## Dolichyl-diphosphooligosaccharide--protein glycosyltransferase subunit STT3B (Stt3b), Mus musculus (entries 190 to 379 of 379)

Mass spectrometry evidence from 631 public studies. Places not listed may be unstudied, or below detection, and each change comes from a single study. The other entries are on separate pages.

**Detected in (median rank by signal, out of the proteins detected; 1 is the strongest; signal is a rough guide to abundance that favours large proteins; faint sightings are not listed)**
* skeletal muscle [rank 1600 of 3700 (12 studies, middle half 1300 to 1900)]
* MutuDC cells [rank 2100 of 6400 (1 study)]
* thalamus [rank 2400 of 8800 (1 study)]
* NIH-3T3 cells [rank 1800 of 4600 (6 studies, 700 to 2100)]
* Hoxb8-FL cells [rank 1300 of 2600 (1 study)]
* aortic root [rank 1300 of 2400 (1 study)]
* cortical neurons [rank 1900 of 5200 (8 studies, middle half 1500 to 2400)]
* sciatic nerve [rank 2100 of 6400 (5 studies, 1300 to 2600)]
* ear dermis [rank 1200 of 2000 (1 study)]
* 1-cell embryo [rank 1300 of 2500 (1 study)]
* muscle satellite cells [rank 1400 of 2700 (1 study)]
* BV-2 cells [rank 2100 of 6100 (4 studies, 1500 to 2800)]
* MEF cells [rank 1900 of 5100 (1 study)]
* granulosa cells [rank 1500 of 3200 (1 study)]
* hippocampal neurons [rank 2300 of 7300 (2 studies, 2000 to 2600)]
* splenic red pulp macrophages [rank 2200 of 6400 (1 study)]
* C2C12 cells [rank 2100 of 6100 (2 studies)]
* bEnd.3 cells [rank 2000 of 5300 (2 studies, 1100 to 2800)]
* blastocyst [rank 1900 of 5100 (2 studies, 1900 to 2000)]
* tendon [rank 1500 of 3000 (2 studies, 1400 to 1600)]
* lung tumor [rank 1900 of 5000 (2 studies, 1900 to 2000)]
* brain endothelial cells [rank 1800 of 4300 (5 studies, 1400 to 1800)]
* circle of Willis [rank 1700 of 4000 (1 study)]
* AML12 cells [rank 1800 of 4100 (3 studies, 1700 to 1900)]
* inhibitory forebrain neurons [rank 1700 of 3800 (1 study)]
* γδT17 cells [rank 2200 of 6100 (1 study)]
* muscle [rank 1300 of 2200 (2 studies, 560 to 2100)]
* naive CD4+ T cells [rank 1800 of 3800 (3 studies, 1400 to 2100)]
* astrocytes [rank 2400 of 6800 (2 studies, 2200 to 2500)]
* cerebellum [rank 2300 of 6300 (6 studies, 1300 to 4100)]
* bone marrow pro/pre-B cells [rank 1900 of 4200 (1 study)]
* diaphragm [rank 2300 of 6100 (1 study)]
* C2C12 myotubes [rank 1800 of 3800 (3 studies, 1600 to 2600)]
* tibialis anterior muscle [rank 1300 of 2000 (3 studies, 1000 to 1500)]
* embryonic stem cells [rank 2100 of 5200 (18 studies, middle half 1500 to 2400)]
* fetal liver HSPCs [rank 1800 of 3800 (1 study)]
* neuroblastoma tumor [rank 2700 of 8200 (2 studies, 1800 to 3500)]
* cardiomyocytes [rank 2200 of 5800 (2 studies, 1900 to 2600)]
* kidney (Mus musculus with Mouse kidney parvovirus) [rank 1400 of 2100 (1 study)]
* aorta [rank 2000 of 4400 (3 studies, 1500 to 2100)]
* primary myoblasts [rank 2100 of 5000 (2 studies, 1100 to 3200)]
* bone marrow-derived macrophages (Mus musculus with Mycobacterium avium) [rank 1400 of 2100 (1 study)]
* cerebral microvessels [rank 1400 of 2300 (1 study)]
* cortical thymic epithelial cells [rank 1600 of 2900 (1 study)]
* gastrocnemius muscle [rank 1800 of 3400 (5 studies, 640 to 2200)]
* cerebral cortex [rank 2200 of 5000 (13 studies, middle half 1500 to 2700)]
* brain [rank 2400 of 5800 (33 studies, middle half 2000 to 2800)]
* 3T3-L1 adipocytes [rank 1700 of 3000 (1 study)]
* cortex [rank 2300 of 5400 (2 studies)]
* olfactory bulb [rank 2300 of 5200 (2 studies, 2100 to 2500)]
* immortalized macrophages [rank 2200 of 4900 (1 study)]
* dentate gyrus granule cell layer [rank 2000 of 3700 (1 study)]
* hippocampal CA pyramidal cell layer [rank 2000 of 3800 (1 study)]
* brainstem [rank 2300 of 5000 (2 studies, 1400 to 3200)]
* ML-1 cells [rank 2800 of 7000 (1 study)]
* natural killer cells [rank 2300 of 4600 (1 study)]
* embryo head [rank 2900 of 7400 (1 study)]
* heart left ventricle [rank 2300 of 4700 (2 studies, 1700 to 2900)]
* striatum [rank 2900 of 7200 (4 studies, 2200 to 3500)]
* cortical neurons (Mus musculus with West Nile virus) [rank 2400 of 4800 (1 study)]
* LM3 cells [rank 2600 of 5800 (1 study)]
* pancreatic cancer organoids [rank 2500 of 5100 (1 study)]
* CLU177 cells [rank 2200 of 4100 (1 study)]
* hippocampus [rank 2500 of 4900 (29 studies, middle half 2000 to 2800)]
* Hoxb8-derived macrophages [rank 2300 of 4300 (1 study)]
* lung adenocarcinoma cells [rank 2600 of 5500 (1 study)]
* right atrium [rank 2700 of 5500 (1 study)]
* liver sinusoidal endothelial cells [rank 2900 of 6500 (1 study)]
* heart [rank 2500 of 4800 (14 studies, middle half 2000 to 2700)]
* left atrium [rank 2800 of 5500 (1 study)]
* left ventricle [rank 2700 of 4900 (3 studies, 2600 to 3200)]
* hypothalamus [rank 3100 of 6300 (5 studies, 2400 to 3600)]
* prefrontal cortex [rank 2900 of 5600 (4 studies, 2400 to 3500)]
* forepaw [rank 2300 of 3500 (1 study)]
* pluripotent stem cells [rank 3300 of 7000 (1 study)]
* retinal progenitor cells [rank 2800 of 4700 (1 study)]
* right ventricle [rank 2900 of 5000 (2 studies, 2700 to 3000)]
* lung fibroblasts [rank 3500 of 7100 (1 study)]
* small cell lung cancer cells [rank 3200 of 5700 (1 study)]
* preCFU-E bone marrow progenitors [rank 2900 of 4400 (1 study)]
* Th17 cells [rank 3000 of 4600 (2 studies, 1900 to 4100)]
* soleus muscle [rank 3200 of 5000 (3 studies, 2300 to 3200)]
* activated splenocytes [rank 3500 of 5000 (1 study)]

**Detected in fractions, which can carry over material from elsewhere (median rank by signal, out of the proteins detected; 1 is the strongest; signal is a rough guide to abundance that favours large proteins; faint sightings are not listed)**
* B16-F10 cells, protein aggregates [rank 100 of 1400 (1 study)]
* induced regulatory T cells, cell surface [rank 170 of 2400 (1 study)]
* intestine, integral membranes [rank 160 of 1900 (1 study)]
* lung, extracellular vesicles [rank 230 of 2600 (1 study)]
* adipocytes, extracellular vesicles [rank 210 of 1800 (1 study)]
* spleen, integral membranes [rank 240 of 2200 (1 study)]
* kidney, integral membranes [rank 240 of 1700 (1 study)]
* lung, integral membranes [rank 290 of 2200 (1 study)]
* urinary bladder, integral membranes [rank 290 of 1800 (1 study)]
* bone marrow-derived dendritic cells, phagosomes [rank 360 of 2300 (1 study)]
* skeletal muscle, integral membranes [rank 250 of 1100 (1 study)]
* brain, extracellular vesicles [rank 280 of 1300 (1 study)]
* retina, membranes [rank 560 of 4200 (1 study)]
* embryonic stem cells, cell surface [rank 280 of 1000 (1 study)]
* neocortex, polysomes [rank 410 of 2000 (1 study)]
* intestinal organoids, mitochondria [rank 490 of 2700 (1 study)]
* GT1-7 cells, light organelle pellet [rank 560 of 3500 (1 study)]
* bone marrow, membranes [rank 980 of 8500 (1 study)]
* neocortex, 80S ribosomes [rank 590 of 2200 (1 study)]
* mesothelial cells, membranes [rank 980 of 6000 (1 study)]
* brain, membranes [rank 830 of 4300 (2 studies, 820 to 840)]
* liver, cytoplasm [rank 1100 of 6600 (1 study)]
* gastrocnemius muscle, soluble fraction [rank 870 of 4300 (1 study)]
* kidney, extracted fraction [rank 650 of 2300 (1 study)]
* GT1-7 cells, mitochondria [rank 850 of 3400 (1 study)]
* brown adipose tissue, mitochondria [rank 1000 of 4300 (1 study)]
* pluripotent stem cells, chromatin [rank 1200 of 5600 (1 study)]
* embryonic fibroblasts, membranes [rank 1000 of 3700 (1 study)]
* small intestinal epithelial cells, membranes [rank 1300 of 6400 (1 study)]
* brain microvessels, microvascular fragments [rank 1800 of 9100 (1 study)]
* gonadal white adipocytes, culture medium [rank 1600 of 6900 (1 study)]
* C2C12 cells, nucleus [rank 1500 of 5800 (1 study)]
* cerebral cortex, synaptoneurosomes [rank 1800 of 8600 (1 study)]
* hippocampus, synaptosomes [rank 1700 of 8100 (1 study)]
* cerebral cortex, synaptosomes [rank 1700 of 8100 (1 study)]
* lung, nuclear extract [rank 1700 of 7400 (1 study)]
* liver, nuclear extract [rank 1700 of 6500 (1 study)]
* C2C12 cells, cytoplasm [rank 1900 of 6900 (1 study)]
* cerebral cortex, cytosol [rank 2400 of 8200 (1 study)]

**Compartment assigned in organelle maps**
* endoplasmic reticulum [cortical neurons, kidney, liver, tibialis anterior muscle]
* endoplasmic reticulum and golgi apparatus [E14TG2a cells]

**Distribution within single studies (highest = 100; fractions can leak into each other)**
* podocytes 100, mesangial cells 59, glomerular endothelial cells 47
* liver 100, kidney 77, brain 39
* spleen 100, kidney 88, thymus 66, lung 43
* MII oocytes 100, late 1-cell embryo 92, late 2-cell embryo 75, 4-cell embryo 72, down to morula 44
* lung 100, subcutaneous white adipose tissue 99, gonadal adipose tissue 98, stomach 91, down to heart 24
* dorsal root ganglion 100, paw skin 63, sciatic nerve 56, dorsal spinal cord 37
* fractions of neural stem cells: nucleus 100, whole 47, cytosol 11
* fractions of 4T1 cells: motile vesicles 100, blebbisomes 91, 2800 g pellet 60, large extracellular vesicles 20, down to small extracellular vesicles 2

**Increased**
* 120 h vs 0 h — mouse embryonic stem cell-derived gastruloids — 1.5x (n=3)
* 96 h vs 0 h — mouse embryonic stem cell-derived gastruloids — 1.6x (n=3)
* day 4 neutrophils vs day 0 progenitors, control cells — neutrophils differentiated from mouse Hoxb8 cells for 4 days vs mouse Hoxb8 cell-derived progenitors, before differentiation — 2.2x (n=3)
* Mycobacterium tuberculosis infection (MOI 5, 24 h) vs uninfected — J774.2 mouse macrophage cells — 2x (n=3)
* ethanol vs untreated, in wild-type cells — mouse kidney medullary (KM) cells — quantified only in WT EtOH (n=3)
* DEN-induced tumor vs nontumor tissue of DEN-treated mice — mitochondria isolated from liver of adult C3H/HeJ mice — 2.1x (n=9)
* Apc/Smad4 intestinal cancer cachexia vs wild-type littermates, males — liver of C57BL/6N-background mice — 1.5x (n=2)
* IgE, IL-4 and IL-33 vs untreated — cultured primary mouse mast cells — 1.5x (n=4)
* APP NL-G-F knock-in vs wild type, 12 months old — CD11b-positive microglia isolated from cerebrum of mice — 1.5x (n=3)
* E15.5 vs E14 — neocortex lysate of CD-1 mice — 1.8x (n=3)
* postnatal day 5 vs day 2 — oocytes isolated from mouse ovaries — 1.6x (n=6)
* ERK inhibitor (24 h) vs DMSO — primary myoblasts isolated from mouse gastrocnemius muscle and expanded in culture — 1.5x (n=3)
* Maea conditional knockout (Vav1-Cre) vs wild type — sorted blood reticulocytes of mice — 1.5x (n=2)

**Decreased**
* obese vs lean mice, SEC-isolated AdEVs — adipocyte-derived extracellular vesicles from epididymal white adipose tissue of male C57BL/6J mice, isolated by size-exclusion chromatography — 1.6x (n=4)
* blastocyst vs full-grown oocyte — blastocysts from C57BL/6J female x PWK/PhJ male mice, cultured in vitro from 8-cell embryos vs full-grown oocytes of C57BL/6J female mice — 2.7x (n=2)
* 4 weeks vs 1 week of age — brain of C57BL/6J mice — 1.6x (n=9)
* DSS colitis day 10 vs healthy — decellularized extracellular matrix of colon from mice — 2.6x (n=5)
* SCF (1 h) vs vehicle — ex vivo lumbar dorsal root ganglia of adult male C57BL/6 mice — 1.4x (n=5)
* COX10 knockout vs wild type — gastrocnemius muscle of adult male mice — 1.6x (n=3)
* LPS (24 h) vs untreated — immortalized mouse macrophages (wild type) — 1.6x (n=3)
* RNF185 shRNA knockdown vs empty pLKO vector control — mouse prostate cancer MPC3 cells — quantified only in pLKO control (n=3)
* IFN-γ activation vs resting — phagosomes isolated from RAW264.7 mouse macrophages — 1.9x (n=3)

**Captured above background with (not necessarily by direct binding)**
* astrocyte TurboID endfoot pull-down vs tdTomato control pull-down, both PBS-injected — streptavidin pull-downs of biotinylated proteins from isolated cortical blood vessels of adult mice with astrocyte-specific AAV expression — quantified only in TurboID PBS (n=3)
* astrocyte TurboID endfoot pull-down vs tdTomato control pull-down, both LPS-injected — streptavidin pull-downs of biotinylated proteins from isolated cortical blood vessels of adult mice with astrocyte-specific AAV expression — quantified only in TurboID LPS (n=3)
* FZD4-BioID pull-down vs GFP-BioID pull-down — streptavidin pull-downs of V5-FZD4-BioID from mouse bEnd.3 brain endothelial cells vs streptavidin pull-downs of GFP-BioID from mouse bEnd.3 brain endothelial cells — 3x (n=2)
* poly-dG pull-down vs poly-dA pull-down — biotin-poly-dG (15-mer) pull-downs from brain lysate of 16-week-old C57BL/6J mice vs biotin-poly-dA (15-mer) pull-downs from brain lysate of 16-week-old C57BL/6J mice — quantified only in poly-dG (n=2)
* UV cross-linked vs non-cross-linked, wild type — RNA-bound peptides from brain cells of 12-week-old wild-type and R6/2 Huntington's disease model mice — quantified only in WT UV (n=5)
* B2 SINE 5' fragment RNA pull-down vs biotin-only pull-down — sciatic nerve axoplasm of mice, pulled down with biotinylated RNA — 4.2x (n=3)
* B2 SINE 3' fragment RNA pull-down vs biotin-only pull-down — sciatic nerve axoplasm of mice, pulled down with biotinylated RNA — 3.2x (n=3)

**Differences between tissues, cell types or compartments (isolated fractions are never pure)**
* MoVes vs small EVs — extracellular vesicles from mouse 4T1 breast cancer cells — 55x higher (n=3)
* MoVes vs large EVs — extracellular vesicles from mouse 4T1 breast cancer cells — 4.3x higher (n=3)
* brain capillary fraction vs whole brain lysate — Mus musculus — 2.4x higher (n=4)
* isolated brain endothelial cells vs full brain tissue — Mus musculus — 2.3x higher (n=4)
* dorsal spinal cord vs dorsal root ganglia — Mus musculus — 2.6x lower (n=6)
* crypt region (Paneth cell-enriched) vs smooth muscle — laser-capture microdissected regions of mouse small intestine — 1.8x higher (n=3)
* kidney vs brain — Mus musculus — 2x higher (n=2)
* kidney vs brain — Mus musculus — 1.4x higher (n=2)
* kidney vs liver, ZT7 — Mus musculus nuclear extract — 2.1x lower (n=3)
* liver vs brain — Mus musculus — 2.6x higher (n=2)
* liver vs brain — Mus musculus — 1.3x higher (n=2)
* lung vs kidney — Mus musculus — 2.3x lower (n=3)
* lung vs liver — Mus musculus membranes — 5.9x higher (n=3)
* nucleus vs whole cell input — mouse neural stem cells — 2x higher (n=4)
* nucleus vs cytosol — mouse neural stem cells — 9.1x higher (n=4)
* pDC vs cDC1 — Mus musculus — 2x higher (n=4)
* pDC vs cDC2 — Mus musculus — 1.9x higher (n=4)
* podocytes vs endothelial cells — Mus musculus — 2.1x higher (n=5)
* right atrium vs right ventricle — heart tissue of mice — 1.7x higher (n=3)
* TIS vs parental cell lysate — Mus musculus T-cell blasts — 2x lower (n=3)
* exosomes vs parental cell lysate — Mus musculus T-cell blasts — 1.9x lower (n=3)
* thymus vs spleen — Mus musculus — 1.7x lower (n=3)

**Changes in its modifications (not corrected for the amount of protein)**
* S29 phosphorylation (Q3TDQ1): human ULK1 re-expression vs vector control, both starved in HBSS — ULK1/ULK2 double knockout mouse embryonic fibroblasts — 4x higher (n=5)
* S495 phosphorylation (Q3TDQ1): JAK2 V617F vs wild-type JAK2, both untreated — mouse Ba/F3 pro-B cells expressing JAK2 — 2.2x higher (n=4)
* S495 phosphorylation (Q3TDQ1): quizartinib (24 h) vs untreated — mouse Ba/F3 cells expressing FLT3-ITD with the insertion in the juxtamembrane domain — 1.8x higher (n=4)
* S495 and/or S496 phosphorylation (Q3TDQ1): chronic insulin vs untreated, both insulin-stimulated — mouse 3T3-L1 adipocytes differentiated in culture — 1.6x lower (n=4)
* S495 and/or S496 phosphorylation (Q3TDQ1): dexamethasone vs untreated, both insulin-stimulated — mouse 3T3-L1 adipocytes differentiated in culture — 1.7x lower (n=4)
* S495 and/or S496 phosphorylation (Q3TDQ1): dexamethasone vs untreated, both unstimulated — mouse 3T3-L1 adipocytes differentiated in culture — 1.9x lower (n=4)
* S496 phosphorylation (Q3TDQ1): Ybx1 shRNA knockdown vs non-targeting shRNA — mouse Ba/F3 pro-B cells expressing JAK2 V617F — 2x higher (n=4)